4-trimethylaminobutyraldehyde dehydrogenase (ROHU_014846) in Labeo rohita

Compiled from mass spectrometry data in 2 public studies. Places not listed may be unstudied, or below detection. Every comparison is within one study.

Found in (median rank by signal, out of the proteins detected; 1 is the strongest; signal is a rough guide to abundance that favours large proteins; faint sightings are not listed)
  intestine  rank 140 of 2000 (1 study)
  kidney  rank 190 of 820 (1 study)
  kidney (Labeo rohita with Edwardsiella tarda)  rank 450 of 660 (1 study)